Title: Phosphorylation sites in failing versus non-failing human left ventricle (rows 1–258 of 517)

Left ventricular myocardium from patients with advanced heart failure, collected at heart transplantation or assist device implantation, was compared with non-failing control hearts. Phosphopeptides were enriched on titanium dioxide beads and measured by label-free mass spectrometry.

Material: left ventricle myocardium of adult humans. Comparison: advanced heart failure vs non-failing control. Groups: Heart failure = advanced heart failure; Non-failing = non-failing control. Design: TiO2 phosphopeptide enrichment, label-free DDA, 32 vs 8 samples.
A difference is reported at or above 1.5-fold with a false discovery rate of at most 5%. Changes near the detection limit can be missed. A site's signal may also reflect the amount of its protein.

Of 2902 phosphorylation sites tested, 226 were higher and 291 lower in “Heart failure” than in “Non-failing”.

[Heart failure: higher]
• Striated muscle preferentially expressed protein kinase (SPEG T2844) [Q15772]  5.5×, 25/26 agree
• Mitochondrial intermediate peptidase (MIPEP S325) [Q99797]  4.5×, 28/28 agree
• Plakophilin-2 (PKP2 S82) [Q99959]  4.5×, 24/24 agree
• Cytoplasmic dynein 1 light intermediate chain 1 (DYNC1LI1 S516) [Q9Y6G9]  4.3×, 26/26 agree
• Synaptopodin-2 (SYNPO2 S781) [Q9UMS6]  4.2×, 29/30 agree
• Microtubule-associated protein 1A (MAP1A T504) [P78559]  4.2×, 22/23 agree
• Ankyrin-1 (ANK1 S834) [P16157]  4.1×, 23/23 agree
• Dystrophin (DMD S3624) [P11532]  4×, 28/29 agree
• Synaptopodin 2-like protein (SYNPO2L S931) [Q9H987]  4×, 31/31 agree
• Microtubule-associated protein 1A (MAP1A S1069) [P78559]  3.8×, 27/27 agree
• Ankyrin-2 (ANK2 S3793) [Q01484]  3.8×, 21/21 agree
• Synaptopodin 2-like protein (SYNPO2L S438) [Q9H987]  3.7×, 32/32 agree
• Alpha-sarcoglycan (SGCA S377) [Q16586]  3.7×, 32/32 agree
• Synaptopodin 2-like protein (SYNPO2L S446) [Q9H987]  3.7×, 31/32 agree
• NHS-like protein 1 (NHSL1 S1233) [Q5SYE7]  3.4×, 32/32 agree
• Tetratricopeptide repeat protein 14 (TTC14 T453 and/or S454) [Q96N46]  3.4×, 29/30 agree
• Structural maintenance of chromosomes flexible hinge domain-containing protein 1 (SMCHD1 T527) [A6NHR9]  3.4×, 28/31 agree
• Microtubule-associated protein 1A (MAP1A S2022) [P78559]  3.3×, 32/32 agree
• Synemin (SYNM T598) [O15061]  3.3×, 31/32 agree
• FERM, ARHGEF and pleckstrin domain-containing protein 1 (FARP1 S427) [Q9Y4F1]  3.3×, 31/31 agree
• Glycerol-3-phosphate acyltransferase 3 (GPAT3 S68) [Q53EU6]  3.2×, 28/29 agree
• Microtubule-associated protein 4 (MAP4 S280) [P27816]  3.2×, 32/32 agree
• Plakophilin-2 (PKP2 S329) [Q99959]  3.2×, 32/32 agree
• Stromal interaction molecule 1 (STIM1 S257) [Q13586]  3.1×, 30/31 agree
• Nestin (NES S680) [P48681]  2.9×, 31/31 agree
• Obscurin (OBSCN S5669) [Q5VST9]  2.9×, 21/21 agree
• Synaptopodin-2 (SYNPO2 S777) [Q9UMS6]  2.9×, 30/31 agree
• Nestin (NES S471) [P48681]  2.9×, 32/32 agree
• Neuroblast differentiation-associated protein AHNAK (AHNAK S210) [Q09666]  2.8×, 29/32 agree
• Transcription intermediary factor 1-beta (TRIM28 S473) [Q13263]  2.8×, 29/29 agree
• Xin actin-binding repeat-containing protein 1 (XIRP1 S1349) [Q702N8]  2.7×, 30/31 agree
• Plakophilin-2 (PKP2 S135) [Q99959]  2.7×, 30/32 agree
• Sorbin and SH3 domain-containing protein 2 (SORBS2 S1017) [O94875]  2.7×, 30/31 agree
• Popeye domain-containing protein 2 (POPDC2 S333) [Q9HBU9]  2.7×, 32/32 agree
• Inactive rhomboid protein 1 (RHBDF1 S61) [Q96CC6]  2.6×, 26/26 agree
• Xin actin-binding repeat-containing protein 2 (XIRP2 S868) [A4UGR9]  2.6×, 31/32 agree
• Mitogen-activated protein kinase 14 (MAPK14 Y182) [Q16539]  2.6×, 29/32 agree
• UV excision repair protein RAD23 homolog B (RAD23B S160) [P54727]  2.6×, 22/22 agree
• Synemin (SYNM S1049) [O15061]  2.6×, 28/32 agree
• Filamin-C (FLNC T2446) [Q14315]  2.6×, 30/31 agree
• Synaptopodin 2-like protein (SYNPO2L T713) [Q9H987]  2.5×, 30/32 agree
• Microtubule-associated protein 4 (MAP4 S928) [P27816]  2.5×, 32/32 agree
• Nestin (NES S768) [P48681]  2.5×, 32/32 agree
• NADPH:adrenodoxin oxidoreductase, mitochondrial (FDXR S396) [P22570]  2.5×, 32/32 agree
• PALM2-AKAP2 fusion protein (PALM2AKAP2 S1009) [Q9Y2D5]  2.4×, 30/30 agree
• Antithrombin-III (SERPINC1 S68) [P01008]  2.4×, 26/26 agree
• Caveolin-1 (CAV1 S9) [Q03135]  2.4×, 29/30 agree
• Heat shock protein beta-1 (HSPB1 S15) [P04792]  2.4×, 28/32 agree
• Dihydropyrimidinase-related protein 3 (DPYSL3 S522) [Q14195]  2.4×, 32/32 agree
• Platelet endothelial cell adhesion molecule (PECAM1 S729) [P16284]  2.3×, 26/26 agree
• Thyroid hormone receptor-associated protein 3 (THRAP3 S575) [Q9Y2W1]  2.3×, 30/30 agree
• Microtubule-associated protein 1A (MAP1A S2664) [P78559]  2.3×, 24/26 agree
• PALM2-AKAP2 fusion protein (PALM2AKAP2 S624) [Q9Y2D5]  2.3×, 29/29 agree
• Serine/threonine-protein kinase mTOR (MTOR S1261) [P42345]  2.3×, 25/25 agree
• Myopalladin (MYPN S644) [Q86TC9]  2.3×, 32/32 agree
• Intermembrane lipid transfer protein VPS13C (VPS13C S737) [Q709C8]  2.3×, 21/21 agree
• Sorbin and SH3 domain-containing protein 2 (SORBS2 T860) [O94875]  2.3×, 30/32 agree
• Rho GTPase-activating protein 1 (ARHGAP1 S51) [Q07960]  2.3×, 30/30 agree
• Xin actin-binding repeat-containing protein 1 (XIRP1 S1296) [Q702N8]  2.3×, 27/30 agree
• Src substrate cortactin (CTTN S261) [Q14247]  2.3×, 29/30 agree
• Sorbin and SH3 domain-containing protein 2 (SORBS2 S879) [O94875]  2.3×, 29/29 agree
• Xin actin-binding repeat-containing protein 2 (XIRP2 S2717) [A4UGR9]  2.2×, 31/32 agree
• Microtubule-associated protein 1B (MAP1B S1779) [P46821]  2.2×, 32/32 agree
• Myristoylated alanine-rich C-kinase substrate (MARCKS S101) [P29966]  2.2×, 32/32 agree
• FH1/FH2 domain-containing protein 3 (FHOD3 S763) [Q2V2M9]  2.2×, 26/26 agree
• Synaptopodin 2-like protein (SYNPO2L S374) [Q9H987]  2.2×, 29/32 agree
• Protein NDRG1 (NDRG1 T366) [Q92597]  2.2×, 32/32 agree
• Lamin-B2 (LMNB2 S37) [Q03252]  2.2×, 17/18 agree
• Neuroblast differentiation-associated protein AHNAK (AHNAK S5448) [Q09666]  2.2×, 32/32 agree
• LIM domain only protein 7 (LMO7 S1563) [Q8WWI1]  2.2×, 30/30 agree
• Sorbin and SH3 domain-containing protein 2 (SORBS2 S841) [O94875]  2.2×, 26/26 agree
• Synaptopodin (SYNPO S501) [Q8N3V7]  2.2×, 28/29 agree
• Sorbin and SH3 domain-containing protein 2 (SORBS2 S166) [O94875]  2.2×, 31/32 agree
• CapZ-interacting protein (RCSD1 S216) [Q6JBY9]  2.2×, 32/32 agree
• Palladin (PALLD S125) [Q8WX93]  2.1×, 31/32 agree
• Beta-2-syntrophin (SNTB2 S110) [Q13425]  2.1×, 31/32 agree
• Sorting nexin-14 (SNX14 T191) [Q9Y5W7]  2.1×, 29/29 agree
• Synemin (SYNM S1107) [O15061]  2.1×, 24/24 agree
• PALM2-AKAP2 fusion protein (PALM2AKAP2 S383) [Q9Y2D5]  2.1×, 27/27 agree
• Supervillin (SVIL S270) [O95425]  2.1×, 27/31 agree
• E3 ubiquitin-protein ligase HUWE1 (HUWE1 S3919) [Q7Z6Z7]  2.1×, 19/19 agree
• Supervillin (SVIL S1322) [O95425]  2.1×, 31/31 agree
• Protein phosphatase Slingshot homolog 3 (SSH3 S9) [Q8TE77]  2.1×, 30/31 agree
• Plakophilin-2 (PKP2 S251) [Q99959]  2.1×, 29/32 agree
• Tensin-1 (TNS1 S817) [Q9HBL0]  2.1×, 28/31 agree
• Tensin-1 (TNS1 S1032) [Q9HBL0]  2.1×, 29/30 agree
• Myc target protein 1 (MYCT1 S135) [Q8N699]  2.1×, 15/15 agree
• Xin actin-binding repeat-containing protein 1 (XIRP1 S1669) [Q702N8]  2×, 29/31 agree
• MAP7 domain-containing protein 1 (MAP7D1 T97) [Q3KQU3]  2×, 23/23 agree
• AP2-associated protein kinase 1 (AAK1 S637) [Q2M2I8]  2×, 28/28 agree
• Golgi integral membrane protein 4 (GOLIM4 T640) [O00461]  2×, 6/6 agree
• Xin actin-binding repeat-containing protein 2 (XIRP2 S621) [A4UGR9]  2×, 31/32 agree
• Serine/arginine repetitive matrix protein 1 (SRRM1 S696) [Q8IYB3]  2×, 20/20 agree
• LIM domain and actin-binding protein 1 (LIMA1 S490) [Q9UHB6]  2×, 31/31 agree
• Nuclear receptor coactivator 5 (NCOA5 S9) [Q9HCD5]  2×, 23/24 agree
• Microtubule-associated protein 1B (MAP1B S2271) [P46821]  2×, 32/32 agree
• Supervillin (SVIL S769) [O95425]  2×, 32/32 agree
• A-kinase anchor protein 12 (AKAP12 S371) [Q02952]  2×, 30/30 agree
• Multiple myeloma tumor-associated protein 2 (MMTAG2 S220) [Q9BU76]  2×, 30/30 agree
• Splicing factor, arginine/serine-rich 19 (SCAF1 S239) [Q9H7N4]  2×, 26/27 agree
• Tensin-1 (TNS1 S806) [Q9HBL0]  2×, 30/32 agree
• Tensin-1 (TNS1 S858) [Q9HBL0]  2×, 28/29 agree
• Histone H1.2 (H1-2 S36) [P16403]  2×, 27/29 agree
• Synaptopodin 2-like protein (SYNPO2L T705) [Q9H987]  2×, 29/32 agree
• Xin actin-binding repeat-containing protein 2 (XIRP2 S1629) [A4UGR9]  2×, 30/32 agree
• Nexilin (NEXN S357) [Q0ZGT2]  2×, 30/32 agree
• Inactive rhomboid protein 1 (RHBDF1 S51) [Q96CC6]  2×, 27/29 agree
• Cytoplasmic dynein 1 light intermediate chain 1 (DYNC1LI1 S510) [Q9Y6G9]  2×, 23/24 agree
• Supervillin (SVIL S1422) [O95425]  2×, 32/32 agree
• Xin actin-binding repeat-containing protein 1 (XIRP1 S1739) [Q702N8]  2×, 21/22 agree
• Microtubule-associated protein 1A (MAP1A S667) [P78559]  1.9×, 31/31 agree
• Striated muscle preferentially expressed protein kinase (SPEG S557) [Q15772]  1.9×, 29/29 agree
• GRB2-associated-binding protein 1 (GAB1 S551) [Q13480]  1.9×, 29/30 agree
• Src substrate cortactin (CTTN S417) [Q14247]  1.9×, 26/27 agree
• Titin (TTN S3918) [Q8WZ42]  1.9×, 32/32 agree
• Synaptopodin 2-like protein (SYNPO2L S945) [Q9H987]  1.9×, 30/32 agree
• Synaptopodin (SYNPO S525) [Q8N3V7]  1.9×, 31/32 agree
• BAG family molecular chaperone regulator 3 (BAG3 S289) [O95817]  1.9×, 21/23 agree
• Serine/arginine repetitive matrix protein 2 (SRRM2 S2123) [Q9UQ35]  1.9×, 30/30 agree
• Ankyrin-3 (ANK3 S4298) [Q12955]  1.9×, 25/32 agree
• Neuroblast differentiation-associated protein AHNAK (AHNAK S5110) [Q09666]  1.9×, 30/32 agree
• Nascent polypeptide-associated complex subunit alpha, muscle-specific form (NACA S829) [E9PAV3]  1.9×, 30/32 agree
• Sorbin and SH3 domain-containing protein 1 (SORBS1 S1051) [Q9BX66]  1.9×, 28/32 agree
• Xin actin-binding repeat-containing protein 1 (XIRP1 S481) [Q702N8]  1.9×, 24/24 agree
• Ras-related protein R-Ras2 (RRAS2 S186) [P62070]  1.9×, 31/32 agree
• Microtubule-associated protein 1A (MAP1A S644) [P78559]  1.9×, 27/30 agree

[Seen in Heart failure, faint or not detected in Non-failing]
• Synemin (SYNM S653) [O15061]  30/32 replicates
• Neuroblast differentiation-associated protein AHNAK (AHNAK S4486) [Q09666]  27/32 replicates
• Xin actin-binding repeat-containing protein 2 (XIRP2 S2530) [A4UGR9]  26/32 replicates
• Ankyrin-1 (ANK1 S1686) [P16157]  29/32 replicates
• RNA-binding protein 14 (RBM14 S582) [Q96PK6]  27/32 replicates

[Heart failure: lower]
• Protein phosphatase 1 regulatory subunit 1A (PPP1R1A T35) [Q13522]  10×, 24/24 agree
• La-related protein 1 (LARP1 S1040) [Q6PKG0]  7.7×, 18/18 agree
• Titin (TTN S33451) [Q8WZ42]  7.5×, 18/18 agree
• Neuron navigator 1 (NAV1 S964) [Q8NEY1]  5.5×, 3/3 agree
• Nebulette (NEBL S762) [O76041]  5.3×, 30/32 agree
• Synaptopodin 2-like protein (SYNPO2L S891) [Q9H987]  5.3×, 30/32 agree
• Gap junction alpha-1 protein (GJA1 S365) [P17302]  5.3×, 26/27 agree
• Desmocollin-2 (DSC2 S808) [Q02487]  5.2×, 4/4 agree
• Myomesin-1 (MYOM1 S122) [P52179]  5.2×, 23/24 agree
• Leiomodin-2 (LMOD2 S186) [Q6P5Q4]  5×, 10/10 agree
• Titin (TTN S1409) [Q8WZ42]  4.9×, 20/20 agree
• Sarcoplasmic reticulum histidine-rich calcium-binding protein (HRC S457) [P23327]  4.5×, 30/31 agree
• Heterogeneous nuclear ribonucleoprotein D0 (HNRNPD Y116 and/or S118) [Q14103]  4.5×, 5/5 agree
• 1-phosphatidylinositol 4,5-bisphosphate phosphodiesterase gamma-1 (PLCG1 S1263) [P19174]  4.4×, 16/16 agree
• RNA-binding protein FXR2 (FXR2 S601) [P51116]  4.4×, 3/3 agree
• Optineurin (OPTN S342) [Q96CV9]  4.4×, 30/31 agree
• Myomesin-1 (MYOM1 S65) [P52179]  4.3×, 29/32 agree
• LIM domain only protein 7 (LMO7 S300) [Q8WWI1]  4.2×, 29/30 agree
• Cysteine-rich protein 2 (CRIP2 S104) [P52943]  4.1×, 27/29 agree
• Myomesin-2 (MYOM2 S59) [P54296]  4×, 27/27 agree
• Inactive phospholipase C-like protein 1 (PLCL1 T93) [Q15111]  4×, 14/14 agree
• Period circadian protein homolog 3 (PER3 T1111) [P56645]  4×, 25/25 agree
• Phosphorylase b kinase regulatory subunit alpha, liver isoform (PHKA2 S729) [P46019]  4×, 17/18 agree
• Sarcoplasmic reticulum histidine-rich calcium-binding protein (HRC S563) [P23327]  3.9×, 28/30 agree
• Ankyrin repeat domain-containing protein 2 (ANKRD2 T353) [Q9GZV1]  3.9×, 11/12 agree
• Myozenin-2 (MYOZ2 S37) [Q9NPC6]  3.8×, 10/10 agree
• Myosin-binding protein C, cardiac-type (MYBPC3 S286) [Q14896]  3.7×, 26/28 agree
• Calcium/calmodulin-dependent protein kinase type II subunit beta (CAMK2B S456) [Q13554]  3.7×, 21/21 agree
• Synaptopodin 2-like protein (SYNPO2L T892) [Q9H987]  3.7×, 16/16 agree
• Calumenin (CALU S44) [O43852]  3.7×, 31/32 agree
• Secretory carrier-associated membrane protein 3 (SCAMP3 S32) [O14828]  3.7×, 28/29 agree
• NEDD4-binding protein 2 (N4BP2 S616) [Q86UW6]  3.6×, 7/7 agree
• Nexilin (NEXN S218) [Q0ZGT2]  3.6×, 18/19 agree
• G-protein-signaling modulator 1 (GPSM1 S569) [Q86YR5]  3.6×, 16/16 agree
• Titin (TTN S12022) [Q8WZ42]  3.5×, 31/32 agree
• Microtubule-associated protein tau (MAPT S531) [P10636]  3.4×, 13/14 agree
• TBC1 domain family member 1 (TBC1D1 S235) [Q86TI0]  3.4×, 2/2 agree
• Kinesin light chain 4 (KLC4 S566) [Q9NSK0]  3.3×, 16/16 agree
• Starch-binding domain-containing protein 1 (STBD1 S211) [O95210]  3.3×, 22/23 agree
• Sodium-coupled neutral amino acid symporter 1 (SLC38A1 S52) [Q9H2H9]  3.3×, 28/28 agree
• Myomesin-1 (MYOM1 S149) [P52179]  3.2×, 31/32 agree
• Fibulin-2 (FBLN2 S578) [P98095]  3.2×, 19/21 agree
• Non-selective voltage-gated ion channel VDAC2 (VDAC2 S251) [P45880]  3.2×, 12/12 agree
• Ankyrin repeat domain-containing protein 2 (ANKRD2 S99) [Q9GZV1]  3.1×, 29/31 agree
• Actin-binding LIM protein 1 (ABLIM1 S586) [O14639]  3.1×, 30/31 agree
• Cullin-4A (CUL4A S10) [Q13619]  3.1×, 28/30 agree
• Myoglobin (MB S145) [P02144]  3.1×, 16/16 agree
• Ankyrin repeat domain-containing protein 2 (ANKRD2 T98) [Q9GZV1]  3.1×, 22/23 agree
• LIM domain-binding protein 3 (LDB3 S223) [O75112]  3.1×, 16/17 agree
• Gap junction alpha-1 protein (GJA1 S369) [P17302]  3.1×, 21/21 agree
• Calpastatin (CAST T135) [P20810]  3.1×, 31/32 agree
• Vesicle-trafficking protein SEC22b (SEC22B S137) [O75396]  3×, 30/32 agree
• Gap junction alpha-1 protein (GJA1 S255) [P17302]  3×, 30/30 agree
• RalBP1-associated Eps domain-containing protein 1 (REPS1 S143) [Q96D71]  2.9×, 24/25 agree
• Cold shock domain-containing protein C2 (CSDC2 S32) [Q9Y534]  2.9×, 18/18 agree
• Tubulin polymerization-promoting protein (TPPP S32) [O94811]  2.9×, 30/31 agree
• Titin (TTN S9183) [Q8WZ42]  2.8×, 26/26 agree
• Titin (TTN S33256) [Q8WZ42]  2.8×, 11/11 agree
• Calumenin (CALU Y47) [O43852]  2.7×, 24/26 agree
• Ankyrin-2 (ANK2 S919) [Q01484]  2.7×, 14/14 agree
• Phosphorylase b kinase regulatory subunit alpha, liver isoform (PHKA2 S1015) [P46019]  2.7×, 12/13 agree
• A-kinase anchor protein SPHKAP (SPHKAP S1375) [Q2M3C7]  2.7×, 17/18 agree
• KN motif and ankyrin repeat domain-containing protein 2 (KANK2 T176) [Q63ZY3]  2.7×, 28/28 agree
• Palmdelphin (PALMD S503) [Q9NP74]  2.7×, 9/10 agree
• Perilipin-5 (PLIN5 S140) [Q00G26]  2.7×, 29/29 agree
• Serine/threonine-protein phosphatase 2A 56 kDa regulatory subunit delta isoform (PPP2R5D S573) [Q14738]  2.6×, 32/32 agree
• Sarcoplasmic reticulum histidine-rich calcium-binding protein (HRC S145) [P23327]  2.6×, 30/32 agree
• Desmoplakin (DSP S2821) [P15924]  2.6×, 3/3 agree
• Non-selective voltage-gated ion channel VDAC1 (VDAC1 S104) [P21796]  2.6×, 32/32 agree
• Chloride intracellular channel protein 6 (CLIC6 S293) [Q96NY7]  2.6×, 22/24 agree
• Titin (TTN T811) [Q8WZ42]  2.6×, 9/9 agree
• Actin-binding LIM protein 1 (ABLIM1 S435) [O14639]  2.6×, 31/32 agree
• Tropomyosin alpha-1 chain (TPM1 S174) [P09493]  2.6×, 30/31 agree
• Actin-binding LIM protein 1 (ABLIM1 S587) [O14639]  2.5×, 30/32 agree
• Myosin-binding protein C, cardiac-type (MYBPC3 S424) [Q14896]  2.5×, 20/21 agree
• Syntaxin-binding protein 5 (STXBP5 S759) [Q5T5C0]  2.5×, 28/29 agree
• cGMP-inhibited 3',5'-cyclic phosphodiesterase 3A (PDE3A S438) [Q14432]  2.5×, 13/15 agree
• Titin (TTN S22456) [Q8WZ42]  2.5×, 31/32 agree
• Malate dehydrogenase, cytoplasmic (MDH1 Y119) [P40925]  2.5×, 17/17 agree
• Inactive phospholipase C-like protein 2 (PLCL2 S1113) [Q9UPR0]  2.5×, 4/4 agree
• Myomesin-2 (MYOM2 S76) [P54296]  2.5×, 22/25 agree
• Alpha-1-syntrophin (SNTA1 S201) [Q13424]  2.4×, 26/28 agree
• Dihydrolipoyl dehydrogenase, mitochondrial (DLD S502) [P09622]  2.4×, 9/10 agree
• GTP-binding protein RAD (RRAD S26) [P55042]  2.4×, 23/24 agree
• Myosin light chain kinase 3 (MYLK3 S355) [Q32MK0]  2.4×, 6/6 agree
• Glycogen [starch] synthase, muscle (GYS1 S710) [P13807]  2.4×, 28/32 agree
• Myosin-binding protein C, cardiac-type (MYBPC3 S284) [Q14896]  2.4×, 30/32 agree
• Alpha-actinin-2 (ACTN2 S595) [P35609]  2.4×, 7/7 agree
• Creatine kinase M-type (CKM T322) [P06732]  2.4×, 29/32 agree
• PRKC apoptosis WT1 regulator protein (PAWR S231) [Q96IZ0]  2.4×, 18/19 agree
• Actin-binding LIM protein 1 (ABLIM1 S498) [O14639]  2.4×, 20/20 agree
• KN motif and ankyrin repeat domain-containing protein 1 (KANK1 S186) [Q14678]  2.4×, 19/20 agree
• Protein PRRC2C (PRRC2C S924) [Q9Y520]  2.4×, 27/27 agree
• Malate dehydrogenase, cytoplasmic (MDH1 S189) [P40925]  2.4×, 19/19 agree
• SLAIN motif-containing protein 2 (SLAIN2 S391) [Q9P270]  2.4×, 28/29 agree
• Myosin-7 (MYH7 S738) [P12883]  2.3×, 31/32 agree
• Heterogeneous nuclear ribonucleoprotein K (HNRNPK S379) [P61978]  2.3×, 10/10 agree
• RNA-binding protein 14 (RBM14 S618) [Q96PK6]  2.3×, 16/17 agree
• TBC1 domain family member 15 (TBC1D15 S70) [Q8TC07]  2.3×, 8/8 agree
• StAR-related lipid transfer protein 13 (STARD13 S572) [Q9Y3M8]  2.3×, 6/6 agree
• Arf-GAP domain and FG repeat-containing protein 1 (AGFG1 T177) [P52594]  2.3×, 7/7 agree
• Aspartate aminotransferase, cytoplasmic (GOT1 S138) [P17174]  2.3×, 16/16 agree
• Synaptopodin 2-like protein (SYNPO2L T141) [Q9H987]  2.3×, 17/18 agree
• Ferritin heavy chain (FTH1 S179) [P02794]  2.3×, 26/30 agree
• Eukaryotic translation initiation factor 4E-binding protein 1 (EIF4EBP1 T37) [Q13541]  2.3×, 4/4 agree
• Tryptophan--tRNA ligase, cytoplasmic (WARS1 S467) [P23381]  2.3×, 29/29 agree
• Gap junction alpha-1 protein (GJA1 S306) [P17302]  2.3×, 30/30 agree
• 1-phosphatidylinositol 4,5-bisphosphate phosphodiesterase gamma-1 (PLCG1 S1233) [P19174]  2.3×, 23/23 agree
• Creatine kinase M-type (CKM S24) [P06732]  2.3×, 26/27 agree
• Alpha-actinin-2 (ACTN2 S411) [P35609]  2.3×, 23/23 agree
• Calcium/calmodulin-dependent protein kinase type II subunit delta (CAMK2D S315) [Q13557]  2.2×, 19/21 agree
• MAP/microtubule affinity-regulating kinase 3 (MARK3 S419) [P27448]  2.2×, 26/26 agree
• Calcium/calmodulin-dependent protein kinase type II subunit beta (CAMK2B S461) [Q13554]  2.2×, 30/31 agree
• Tensin-1 (TNS1 S1223) [Q9HBL0]  2.2×, 21/22 agree
• Supervillin (SVIL S319) [O95425]  2.2×, 22/24 agree
• FYVE and coiled-coil domain-containing protein 1 (FYCO1 S196) [Q9BQS8]  2.2×, 8/9 agree
• Myosin-binding protein C, cardiac-type (MYBPC3 S304) [Q14896]  2.2×, 27/32 agree
• Peroxisomal ATPase PEX6 (PEX6 S878) [Q13608]  2.2×, 25/26 agree
• Gap junction alpha-1 protein (GJA1 S262) [P17302]  2.2×, 28/28 agree
• Filamin-C (FLNC S2623) [Q14315]  2.2×, 18/19 agree
• Sarcoplasmic reticulum histidine-rich calcium-binding protein (HRC S333) [P23327]  2.2×, 32/32 agree
• Scaffold attachment factor B1 (SAFB S604) [Q15424]  2.2×, 27/27 agree
• Heat shock protein beta-8 (HSPB8 S24) [Q9UJY1]  2.2×, 13/13 agree
• Creatine kinase M-type (CKM S199) [P06732]  2.2×, 25/28 agree
• cAMP-regulated phosphoprotein 19 (ARPP19 S104) [P56211]  2.2×, 29/32 agree
• Perilipin-5 (PLIN5 S277) [Q00G26]  2.2×, 32/32 agree
• BolA-like protein 1 (BOLA1 S81) [Q9Y3E2]  2.2×, 13/13 agree

The largest drop is at threonine 35 of protein phosphatase 1 inhibitor-1 (PPP1R1A), the protein kinase A site that switches off phosphatase 1. This fits the weakened β-adrenergic signalling of the failing heart, as does lower phosphorylation of cardiac myosin-binding protein C and ARPP19. Many other sites that fall lie on sarcomeric, costameric and intercalated-disc proteins such as titin, myomesins, desmocollin-2 and connexin-43, whereas the plakophilin-2 sites rise. Site intensities were not corrected for protein amount, so some changes may reflect altered protein levels rather than altered phosphorylation.